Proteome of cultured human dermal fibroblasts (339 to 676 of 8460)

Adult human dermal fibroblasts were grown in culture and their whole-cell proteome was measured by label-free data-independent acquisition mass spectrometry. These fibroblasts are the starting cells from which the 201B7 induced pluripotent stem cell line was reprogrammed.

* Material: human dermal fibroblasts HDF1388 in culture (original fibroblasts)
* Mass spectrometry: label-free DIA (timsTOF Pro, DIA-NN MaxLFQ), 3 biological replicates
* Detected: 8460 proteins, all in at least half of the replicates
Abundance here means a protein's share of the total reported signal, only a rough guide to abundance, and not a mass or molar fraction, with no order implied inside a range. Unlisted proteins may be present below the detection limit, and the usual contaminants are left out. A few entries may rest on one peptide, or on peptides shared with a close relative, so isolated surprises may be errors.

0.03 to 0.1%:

| gene name | accession | description |
| --- | --- | --- |
| AARS1 | P49588 | Alanine--tRNA ligase, cytoplasmic |
| ABHD14B | Q96IU4 | Putative protein-lysine deacylase ABHD14B |
| ACAT1 | P24752 | Acetyl-CoA acetyltransferase, mitochondrial |
| ADD1 | P35611 | Alpha-adducin |
| ADH7 | P40394 | All-trans-retinol dehydrogenase [NAD(+)] ADH7 |
| ADRM1 | Q16186 | Proteasomal ubiquitin receptor ADRM1 |
| AHCY | P23526 | Adenosylhomocysteinase |
| AHNAK2 | Q8IVF2 | Protein AHNAK2 |
| AK1 | P00568 | Adenylate kinase isoenzyme 1 |
| AKR1A1 | P14550 | Aldo-keto reductase family 1 member A1 |
| AKR1B1 | P15121 | Aldo-keto reductase family 1 member B1 |
| AKR1C2 | P52895 | Aldo-keto reductase family 1 member C2 |
| ALDH7A1 | P49419 | Alpha-aminoadipic semialdehyde dehydrogenase |
| ALDH9A1 | P49189 | 4-trimethylaminobutyraldehyde dehydrogenase |
| ANXA11 | P50995 | Annexin A11 |
| APEX1 | P27695 | DNA repair nuclease/redox regulator APEX1 |
| ARF5 | P84085 | ADP-ribosylation factor 5 |
| ARF6 | P62330 | ADP-ribosylation factor 6 |
| ARHGAP1 | Q07960 | Rho GTPase-activating protein 1 |
| ARL3 | P36405 | ADP-ribosylation factor-like protein 3 |
| ARPC2 | O15144 | Actin-related protein 2/3 complex subunit 2 |
| ARPC5 | O15511 | Actin-related protein 2/3 complex subunit 5 |
| ARPC5L | Q9BPX5 | Actin-related protein 2/3 complex subunit 5-like protein |
| ATL3 | Q6DD88 | Atlastin-3 |
| ATP1A1 | P05023 | Sodium/potassium-transporting ATPase subunit alpha-1 |
| ATP5PD | O75947 | ATP synthase peripheral stalk subunit d, mitochondrial |
| ATP6V0D1 | P61421 | V-type proton ATPase subunit d 1 |
| BAG2 | O95816 | BAG family molecular chaperone regulator 2 |
| BCAP31 | P51572 | B-cell receptor-associated protein 31 |
| BLVRA | P53004 | Biliverdin reductase A |
| BLVRB | P30043 | Flavin reductase (NADPH) |
| BOLA2 | Q9H3K6 | BolA-like protein 2 |
| CAD | P27708 | Multifunctional protein CAD |
| CAND1 | Q86VP6 | Cullin-associated NEDD8-dissociated protein 1 |
| CAPN1 | P07384 | Calpain-1 catalytic subunit |
| CAPN2 | P17655 | Calpain-2 catalytic subunit |
| CAPZA2 | P47755 | F-actin-capping protein subunit alpha-2 |
| CAPZB | P47756 | F-actin-capping protein subunit beta |
| CAV1 | Q03135 | Caveolin-1 |
| CAVIN3 | Q969G5 | Caveolae-associated protein 3 |
| CCDC80 | Q76M96 | Coiled-coil domain-containing protein 80 |
| CCT4 | P50991 | T-complex protein 1 subunit delta |
| CCT5 | P48643 | T-complex protein 1 subunit epsilon |
| CD109 | Q6YHK3 | CD109 antigen |
| CD276 | Q5ZPR3 | CD276 antigen |
| CD81 | P60033 | CD81 antigen |
| CDC37 | Q16543 | Hsp90 co-chaperone Cdc37 |
| CEPT1 | Q9Y6K0 | Choline/ethanolaminephosphotransferase 1 |
| CFL2 | Q9Y281 | Cofilin-2 |
| CLTA | P09496 | Clathrin light chain A |
| CLTB | P09497 | Clathrin light chain B |
| CNBP | P62633 | CCHC-type zinc finger nucleic acid binding protein |
| CNN2 | Q99439 | Calponin-2 |
| COL6A3 | P12111 | Collagen alpha-3(VI) chain |
| COPB1 | P53618 | Coatomer subunit beta |
| COPB2 | P35606 | Coatomer subunit beta' |
| COPG1 | Q9Y678 | Coatomer subunit gamma-1 |
| CORO1B | Q9BR76 | Coronin-1B |
| COX6C | P09669 | Cytochrome c oxidase subunit 6C |
| COX7A2 | P14406 | Cytochrome c oxidase subunit 7A2, mitochondrial |
| CPQ | Q9Y646 | Carboxypeptidase Q |
| CSPG4 | Q6UVK1 | Chondroitin sulfate proteoglycan 4 |
| CSRP1 | P21291 | Cysteine and glycine-rich protein 1 |
| CTSA | P10619 | Lysosomal protective protein |
| CTSC | P53634 | Dipeptidyl peptidase 1 |
| CTSK | P43235 | Cathepsin K |
| CTSZ | Q9UBR2 | Cathepsin Z |
| CYB5B | O43169 | Cytochrome b5 type B |
| DCN | P07585 | Decorin |
| DCTN1 | Q14203 | Dynactin subunit 1 |
| DCTN2 | Q13561 | Dynactin subunit 2 |
| DDAH2 | O95865 | Putative hydrolase DDAH2 |
| DDB1 | Q16531 | DNA damage-binding protein 1 |
| DDT | P30046 | D-dopachrome decarboxylase |
| DDX1 | Q92499 | ATP-dependent RNA helicase DDX1 |
| DDX3X | O00571 | ATP-dependent RNA helicase DDX3X |
| DDX6 | P26196 | Probable ATP-dependent RNA helicase DDX6 |
| DHX9 | Q08211 | ATP-dependent RNA helicase A |
| DNM1L | O00429 | Dynamin-1-like protein |
| DPYSL3 | Q14195 | Dihydropyrimidinase-related protein 3 |
| DSTN | P60981 | Destrin |
| DYNLRB1 | Q9NP97 | Dynein light chain roadblock-type 1 |
| EEA1 | Q15075 | Early endosome antigen 1 |
| EEF1B2 | P24534 | Elongation factor 1-beta |
| EEF1D | P29692 | Elongation factor 1-delta |
| EIF1AX | P47813 | Eukaryotic translation initiation factor 1A, X-chromosomal |
| EIF2S3 | P41091 | Eukaryotic translation initiation factor 2 subunit 3 |
| EIF3A | Q14152 | Eukaryotic translation initiation factor 3 subunit A |
| EIF3B | P55884 | Eukaryotic translation initiation factor 3 subunit B |
| EIF3C | Q99613 | Eukaryotic translation initiation factor 3 subunit C |
| EIF3G | O75821 | Eukaryotic translation initiation factor 3 subunit G |
| EIF3M | Q7L2H7 | Eukaryotic translation initiation factor 3 subunit M |
| EIF4A1 | P60842 | Eukaryotic initiation factor 4A-I |
| EIF4G1 | Q04637 | Eukaryotic translation initiation factor 4 gamma 1 |
| EIF4H | Q15056 | Eukaryotic translation initiation factor 4H |
| EIF6 | P56537 | Eukaryotic translation initiation factor 6 |
| ELOC | Q15369 | Elongin-C |
| EMILIN1 | Q9Y6C2 | EMILIN-1 |
| EPRS1 | P07814 | Bifunctional glutamate/proline--tRNA ligase |
| ERGIC1 | Q969X5 | Endoplasmic reticulum-Golgi intermediate compartment protein 1 |
| ERH | P84090 | Enhancer of rudimentary homolog |
| ESD | P10768 | S-formylglutathione hydrolase |
| ETFB | P38117 | Electron transfer flavoprotein subunit beta |
| ETHE1 | O95571 | Persulfide dioxygenase ETHE1, mitochondrial |
| FAM98A | Q8NCA5 | Protein FAM98A |
| FASN | P49327 | Fatty acid synthase |
| FAU | P62861 | Ubiquitin-like FUBI-ribosomal protein eS30 fusion protein |
| FBL | P22087 | rRNA 2'-O-methyltransferase fibrillarin |
| FERMT2 | Q96AC1 | Fermitin family homolog 2 |
| GBE1 | Q04446 | 1,4-alpha-glucan-branching enzyme |
| GFPT1 | Q06210 | Glutamine--fructose-6-phosphate aminotransferase [isomerizing] 1 |
| GLB1 | P16278 | Beta-galactosidase |
| GLO1 | Q04760 | Lactoylglutathione lyase |
| GLRX | P35754 | Glutaredoxin-1 |
| GLTP | Q9NZD2 | Glycolipid transfer protein |
| GLUD1 | P00367 | Glutamate dehydrogenase 1, mitochondrial |
| GMFB | P60983 | Glia maturation factor beta |
| GMPPB | Q9Y5P6 | Mannose-1-phosphate guanylyltransferase catalytic subunit beta |
| GNAI2 | P04899 | Guanine nucleotide-binding protein G(i) subunit alpha-2 |
| GNB1 | P62873 | Guanine nucleotide-binding protein G(I)/G(S)/G(T) subunit beta-1 |
| GNB2 | P62879 | Guanine nucleotide-binding protein G(I)/G(S)/G(T) subunit beta-2 |
| GNS | P15586 | N-acetylglucosamine-6-sulfatase |
| GOT2 | P00505 | Aspartate aminotransferase, mitochondrial |
| GPNMB | Q14956 | Transmembrane glycoprotein NMB |
| GPX8 | Q8TED1 | Probable glutathione peroxidase 8 |
| GRHPR | Q9UBQ7 | Glyoxylate reductase/hydroxypyruvate reductase |
| GSTM2 | P28161 | Glutathione S-transferase Mu 2 |
| H1-3 | P16402 | Histone H1.3 |
| H1-4 | P10412 | Histone H1.4 |
| H2AC21 | Q8IUE6 | Histone H2A type 2-B |
| HADHA | P40939 | Trifunctional enzyme subunit alpha, mitochondrial |
| HEXB | P07686 | Beta-hexosaminidase subunit beta |
| HK1 | P19367 | Hexokinase-1 |
| HLA-B | P01889 | HLA class I histocompatibility antigen, B alpha chain |
| HMOX1 | P09601 | Heme oxygenase 1 |
| HNRNPA0 | Q13151 | Heterogeneous nuclear ribonucleoprotein A0 |
| HNRNPA1 | P09651 | Heterogeneous nuclear ribonucleoprotein A1 |
| HNRNPF | P52597 | Heterogeneous nuclear ribonucleoprotein F |
| HNRNPH3 | P31942 | Heterogeneous nuclear ribonucleoprotein H3 |
| HNRNPL | P14866 | Heterogeneous nuclear ribonucleoprotein L |
| HNRNPM | P52272 | Heterogeneous nuclear ribonucleoprotein M |
| HP1BP3 | Q5SSJ5 | Heterochromatin protein 1-binding protein 3 |
| HSD17B12 | Q53GQ0 | Very-long-chain 3-oxoacyl-CoA reductase |
| HSD17B4 | P51659 | Peroxisomal multifunctional enzyme type 2 |
| HSP90AB1 | P08238 | Heat shock protein HSP 90-beta |
| HSPA4 | P34932 | Heat shock 70 kDa protein 4 |
| IDH1 | O75874 | Isocitrate dehydrogenase [NADP] cytoplasmic |
| IDH2 | P48735 | Isocitrate dehydrogenase [NADP], mitochondrial |
| IKBIP | Q70UQ0 | Inhibitor of nuclear factor kappa-B kinase-interacting protein |
| ILF2 | Q12905 | Interleukin enhancer-binding factor 2 |
| ILF3 | Q12906 | Interleukin enhancer-binding factor 3 |
| IPO5 | O00410 | Importin-5 |
| IPO9 | Q96P70 | Importin-9 |
| ITGAV | P06756 | Integrin alpha-V |
| ITGB5 | P18084 | Integrin beta-5 |
| KIF5B | P33176 | Kinesin-1 heavy chain |
| LAMP1 | P11279 | Lysosome-associated membrane glycoprotein 1 |
| LAMTOR1 | Q6IAA8 | Ragulator complex protein LAMTOR1 |
| LAMTOR5 | O43504 | Ragulator complex protein LAMTOR5 |
| LAP3 | P28838 | Cytosol aminopeptidase |
| LMAN2 | Q12907 | Vesicular integral-membrane protein VIP36 |
| LMNB1 | P20700 | Lamin-B1 |
| LMNB2 | Q03252 | Lamin-B2 |
| LMO7 | Q8WWI1 | LIM domain only protein 7 |
| LRRC47 | Q8N1G4 | Leucine-rich repeat-containing protein 47 |
| LSM5 | Q9Y4Y9 | U6 snRNA-associated Sm-like protein LSm5 |
| MACROH2A1 | O75367 | Core histone macro-H2A.1 |
| MAP1A | P78559 | Microtubule-associated protein 1A |
| MAP1LC3A | Q9H492 | Microtubule-associated protein 1 light chain 3 alpha |
| MAPK1 | P28482 | Mitogen-activated protein kinase 1 |
| MAPK1IP1L | Q8NDC0 | MAPK-interacting and spindle-stabilizing protein-like |
| MAPRE1 | Q15691 | Microtubule-associated protein RP/EB family member 1 |
| MGLL | Q99685 | Monoglyceride lipase |
| MGST1 | P10620 | Microsomal glutathione S-transferase 1 |
| MTDH | Q86UE4 | Protein LYRIC |
| MTHFD1 | P11586 | C-1-tetrahydrofolate synthase, cytoplasmic |
| MXRA5 | Q9NR99 | Matrix-remodeling-associated protein 5 |
| MYADM | Q96S97 | Myeloid-associated differentiation marker |
| MYDGF | Q969H8 | Myeloid-derived growth factor |
| MYO1D | O94832 | Unconventional myosin-Id |
| NANS | Q9NR45 | N-acetylneuraminate-9-phosphate synthase |
| NARS1 | O43776 | Asparagine--tRNA ligase, cytoplasmic |
| NCL | P19338 | Nucleolin |
| NCSTN | Q92542 | Nicastrin |
| NDUFA4 | O00483 | Cytochrome c oxidase subunit NDUFA4 |
| NDUFB4 | O95168 | NADH dehydrogenase [ubiquinone] 1 beta subcomplex subunit 4 |
| NDUFS1 | P28331 | NADH-ubiquinone oxidoreductase 75 kDa subunit, mitochondrial |
| NEB | P20929 | Nebulin |
| NIBAN2 | Q96TA1 | Protein Niban 2 |
| NNMT | P40261 | Nicotinamide N-methyltransferase |
| NONO | Q15233 | Non-POU domain-containing octamer-binding protein |
| NPEPPS | P55786 | Puromycin-sensitive aminopeptidase |
| NUCB1 | Q02818 | Nucleobindin-1 |
| NUCB2 | P80303 | Nucleobindin-2 |
| NUDC | Q9Y266 | Nuclear migration protein nudC |
| OLA1 | Q9NTK5 | Obg-like ATPase 1 |
| OSTC | Q9NRP0 | Oligosaccharyltransferase complex subunit OSTC |
| P2RX2 | Q9UBL9 | P2X purinoceptor 2 |
| P3H1 | Q32P28 | Prolyl 3-hydroxylase 1 |
| PAICS | P22234 | Bifunctional phosphoribosylaminoimidazole carboxylase/phosphoribosylaminoimidazole succinocarboxamide synthetase |
| PALLD | Q8WX93 | Palladin |
| PCOLCE | Q15113 | Procollagen C-endopeptidase enhancer 1 |
| PDLIM2 | Q96JY6 | PDZ and LIM domain protein 2 |
| PEPD | P12955 | Xaa-Pro dipeptidase |
| PGM3 | O95394 | Phosphoacetylglucosamine mutase |
| PGRMC2 | O15173 | Membrane-associated progesterone receptor component 2 |
| PHB2 | Q99623 | Prohibitin-2 |
| PICALM | Q13492 | Phosphatidylinositol-binding clathrin assembly protein |
| PLBD2 | Q8NHP8 | Putative phospholipase B-like 2 |
| PLOD1 | Q02809 | Procollagen-lysine,2-oxoglutarate 5-dioxygenase 1 |
| POTEI | P0CG38 | POTE ankyrin domain family member I |
| PPA1 | Q15181 | Inorganic pyrophosphatase |
| PPA2 | Q9H2U2 | Inorganic pyrophosphatase 2, mitochondrial |
| PPP1R14B | Q96C90 | Protein phosphatase 1 regulatory subunit 14B |
| PPP2R1A | P30153 | Serine/threonine-protein phosphatase 2A 65 kDa regulatory subunit A alpha isoform |
| PRKAR1A | P10644 | cAMP-dependent protein kinase type I-alpha regulatory subunit |
| PRPF19 | Q9UMS4 | Pre-mRNA-processing factor 19 |
| PSMA1 | P25786 | Proteasome subunit alpha type-1 |
| PSMA2 | P25787 | Proteasome subunit alpha type-2 |
| PSMA4 | P25789 | Proteasome subunit alpha type-4 |
| PSMA5 | P28066 | Proteasome subunit alpha type-5 |
| PSMB1 | P20618 | Proteasome subunit beta type-1 |
| PSMB3 | P49720 | Proteasome subunit beta type-3 |
| PSMB4 | P28070 | Proteasome subunit beta type-4 |
| PSMC2 | P35998 | 26S proteasome regulatory subunit 7 |
| PSMC3 | P17980 | 26S proteasome regulatory subunit 6A |
| PSMD1 | Q99460 | 26S proteasome non-ATPase regulatory subunit 1 |
| PSMD14 | O00487 | 26S proteasome non-ATPase regulatory subunit 14 |
| PSME2 | Q9UL46 | Proteasome activator complex subunit 2 |
| PTBP1 | P26599 | Polypyrimidine tract-binding protein 1 |
| PTGES3 | Q15185 | Prostaglandin E synthase 3 |
| PTGIS | Q16647 | Prostacyclin synthase |
| PTK7 | Q13308 | Inactive tyrosine-protein kinase 7 |
| PTMA | P06454 | Prothymosin alpha |
| PYGB | P11216 | Glycogen phosphorylase, brain form |
| QARS1 | P47897 | Glutamine--tRNA ligase |
| RAB11B | Q15907 | Ras-related protein Rab-11B |
| RAB35 | Q15286 | Ras-related protein Rab-35 |
| RAB5B | P61020 | Ras-related protein Rab-5B |
| RAB5C | P51148 | Ras-related protein Rab-5C |
| RAC1 | P63000 | Ras-related C3 botulinum toxin substrate 1 |
| RECK | O95980 | Reversion-inducing cysteine-rich protein with Kazal motifs |
| REEP5 | Q00765 | Receptor expression-enhancing protein 5 |
| RFTN1 | Q14699 | Raftlin |
| RHOC | P08134 | Rho-related GTP-binding protein RhoC |
| RPL11 | P62913 | Large ribosomal subunit protein uL5 |
| RPL17 | P18621 | Large ribosomal subunit protein uL22 |
| RPL19 | P84098 | Large ribosomal subunit protein eL19 |
| RPL21 | P46778 | Large ribosomal subunit protein eL21 |
| RPL22 | P35268 | Large ribosomal subunit protein eL22 |
| RPL24 | P83731 | Large ribosomal subunit protein eL24 |
| RPL26 | P61254 | Large ribosomal subunit protein uL24 |
| RPL28 | P46779 | Large ribosomal subunit protein eL28 |
| RPL29 | P47914 | Large ribosomal subunit protein eL29 |
| RPL32 | P62910 | Large ribosomal subunit protein eL32 |
| RPL34 | P49207 | Large ribosomal subunit protein eL34 |
| RPL37A | P61513 | Large ribosomal subunit protein eL43 |
| RPL38 | P63173 | Large ribosomal subunit protein eL38 |
| RPL9 | P32969 | Large ribosomal subunit protein uL6 |
| RPN2 | P04844 | Dolichyl-diphosphooligosaccharide--protein glycosyltransferase subunit 2 |
| RPS15A | P62244 | Small ribosomal subunit protein uS8 |
| RPS17 | P08708 | Small ribosomal subunit protein eS17 |
| RPS26 | P62854 | Small ribosomal subunit protein eS26 |
| RPS27 | P42677 | Small ribosomal subunit protein eS27 |
| RPS27L | Q71UM5 | Ribosomal protein eS27-like |
| RPS8 | P62241 | Small ribosomal subunit protein eS8 |
| RRAGA | Q7L523 | Ras-related GTP-binding protein A |
| RRAS2 | P62070 | Ras-related protein R-Ras2 |
| RTN4 | Q9NQC3 | Reticulon-4 |
| RUVBL1 | Q9Y265 | RuvB-like 1 |
| SCARB2 | Q14108 | Lysosome membrane protein 2 |
| SCRN3 | Q0VDG4 | Secernin-3 |
| SDCBP | O00560 | Syntenin-1 |
| SDHB | P21912 | Succinate dehydrogenase [ubiquinone] iron-sulfur subunit, mitochondrial |
| SEC11A | P67812 | Signal peptidase complex catalytic subunit SEC11A |
| SEC22B | O75396 | Vesicle-trafficking protein SEC22b |
| SEC23A | Q15436 | Protein transport protein Sec23A |
| SEC31A | O94979 | Protein transport protein Sec31A |
| SEC63 | Q9UGP8 | Translocation protein SEC63 homolog |
| SERBP1 | Q8NC51 | SERPINE1 mRNA-binding protein 1 |
| SERPINB1 | P30740 | Leukocyte elastase inhibitor |
| SF3B3 | Q15393 | Splicing factor 3B subunit 3 |
| SFPQ | P23246 | Splicing factor, proline- and glutamine-rich |
| SGSH | P51688 | N-sulphoglucosamine sulphohydrolase |
| SH3BGRL | O75368 | Adapter SH3BGRL |
| SLC1A5 | Q15758 | Neutral amino acid transporter B(0) |
| SNRPD2 | P62316 | Small nuclear ribonucleoprotein Sm D2 |
| SNX3 | O60493 | Sorting nexin-3 |
| SNX9 | Q9Y5X1 | Sorting nexin-9 |
| SPCS2 | Q15005 | Signal peptidase complex subunit 2 |
| SPTBN1 | Q01082 | Spectrin beta chain, non-erythrocytic 1 |
| SQOR | Q9Y6N5 | Sulfide:quinone oxidoreductase, mitochondrial |
| SRI | P30626 | Sorcin |
| SRP14 | P37108 | Signal recognition particle 14 kDa protein |
| SRP68 | Q9UHB9 | Signal recognition particle subunit SRP68 |
| SRSF2 | Q01130 | Serine/arginine-rich splicing factor 2 |
| SSB | P05455 | Lupus La protein |
| SSR1 | P43307 | Translocon-associated protein subunit alpha |
| SSR3 | Q9UNL2 | Translocon-associated protein subunit gamma |
| SSR4 | P51571 | Translocon-associated protein subunit delta |
| STMN1 | P16949 | Stathmin |
| STOM | P27105 | Stomatin |
| STOML2 | Q9UJZ1 | Stomatin-like protein 2, mitochondrial |
| SUB1 | P53999 | Activated RNA polymerase II transcriptional coactivator p15 |
| SURF4 | O15260 | Surfeit locus protein 4 |
| SWAP70 | Q9UH65 | Switch-associated protein 70 |
| SYNCRIP | O60506 | Heterogeneous nuclear ribonucleoprotein Q |
| SYPL1 | Q16563 | Synaptophysin-like protein 1 |
| TALDO1 | P37837 | Transaldolase |
| TARS1 | P26639 | Threonine--tRNA ligase 1, cytoplasmic |
| TAX1BP3 | O14907 | Tax1-binding protein 3 |
| TFRC | P02786 | Transferrin receptor protein 1 |
| TIPRL | O75663 | TIP41-like protein |
| TMED10 | P49755 | Transmembrane emp24 domain-containing protein 10 |
| TMEM109 | Q9BVC6 | Voltage-gated monoatomic cation channel TMEM109 |
| TMEM33 | P57088 | Transmembrane protein 33 |
| TPM3 | P06753 | Tropomyosin alpha-3 chain |
| TPP1 | O14773 | Tripeptidyl-peptidase 1 |
| TPT1 | P13693 | Translationally-controlled tumor protein |
| TRIM28 | Q13263 | Transcription intermediary factor 1-beta |
| TUBB2A | Q13885 | Tubulin beta-2A chain |
| TUBB3 | Q13509 | Tubulin beta-3 chain |
| TUFM | P49411 | Elongation factor Tu, mitochondrial |
| TXNDC17 | Q9BRA2 | Thioredoxin domain-containing protein 17 |
| UBA1 | P22314 | Ubiquitin-like modifier-activating enzyme 1 |
| UBE2V1 | Q13404 | Ubiquitin-conjugating enzyme E2 variant 1 |
| UCHL1 | P09936 | Ubiquitin carboxyl-terminal hydrolase isozyme L1 |
| UQCRFS1 | P47985 | Cytochrome b-c1 complex subunit Rieske, mitochondrial |
| USP5 | P45974 | Ubiquitin carboxyl-terminal hydrolase 5 |
| VARS1 | P26640 | Valine--tRNA ligase |
| VDAC2 | P45880 | Non-selective voltage-gated ion channel VDAC2 |
| VDAC3 | Q9Y277 | Non-selective voltage-gated ion channel VDAC3 |
| VKORC1 | Q9BQB6 | Vitamin K epoxide reductase complex subunit 1 |
| VPS26A | O75436 | Vacuolar protein sorting-associated protein 26A |
| VPS35 | Q96QK1 | Vacuolar protein sorting-associated protein 35 |
| XRCC6 | P12956 | X-ray repair cross-complementing protein 6 |
| YARS1 | P54577 | Tyrosine--tRNA ligase, cytoplasmic |
| YWHAH | Q04917 | 14-3-3 protein eta |